GLG1 Golgi apparatus protein 1, Sus scrofa

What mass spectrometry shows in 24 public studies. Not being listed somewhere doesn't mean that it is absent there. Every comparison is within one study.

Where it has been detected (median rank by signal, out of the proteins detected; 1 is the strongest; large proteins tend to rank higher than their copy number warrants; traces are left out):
- anterior pituitary cells: no. 81 of 6400 (1 study)
- granulosa cells: no. 120 of 3700 (2 studies, 28 to 220)
- endometrium: no. 220 of 5100 (1 study)
- pituitary gland: no. 410 of 6400 (1 study)
- pancreatic ductal organoids: no. 810 of 8300 (1 study)
- glomerulus: no. 460 of 1400 (1 study)
- proximal colon: no. 770 of 3500 (1 study)
- breast: no. 730 of 2200 (1 study)
- left atrium: no. 1200 of 5200 (1 study)
- right atrium: no. 1200 of 5200 (1 study)
- pancreas: no. 1400 of 6500 (2 studies, 820 to 1900)
- distal colon: no. 960 of 3200 (1 study)
- airway leukocytes: no. 860 of 2400 (1 study)
- left ventricle: no. 1200 of 5000 (1 study)
- cecum: no. 1100 of 3500 (1 study)
- stomach fundus: no. 940 of 2400 (1 study)
- liver: no. 1400 of 5600 (1 study)
- right ventricle: no. 1400 of 5000 (1 study)
- kidney: no. 1200 of 3300 (1 study)
- lung lower lobe: no. 1400 of 3200 (1 study)
- lung upper lobe: no. 1300 of 2900 (1 study)
- ileum: no. 1500 of 3300 (1 study)
- peripheral blood mononuclear cells: no. 1400 of 2800 (1 study)
- lung: no. 1800 of 4200 (2 studies, 1500 to 2200)
- caudate nucleus: no. 2000 of 5100 (1 study)
- lung: no. 1900 of 4600 (1 study)
- cerebral cortex: no. 2200 of 4600 (1 study)
- stomach pylorus: no. 1800 of 3000 (1 study)
- longissimus dorsi muscle: no. 3300 of 5100 (1 study)

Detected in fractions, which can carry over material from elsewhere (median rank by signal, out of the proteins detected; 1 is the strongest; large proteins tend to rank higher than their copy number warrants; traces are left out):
- gastric parietal cells, stimulation-associated vesicles: no. 19 of 2400 (1 study)
- gastric parietal cells, tubulovesicles: no. 130 of 2400 (1 study)
- seminal plasma, extracellular vesicles: no. 340 of 1200 (1 study)

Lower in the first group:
- 240 days vs 60 days of age [backfat of Ningxiang barrow pigs]: 1.5x (n=3)
- 360 days vs 60 days of age [backfat of Ningxiang barrow pigs]: 1.3x (n=3)

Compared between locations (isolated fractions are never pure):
- jejunum vs proximal colon [gastrointestinal mucus of adult pig]: 1.4x lower (n=3)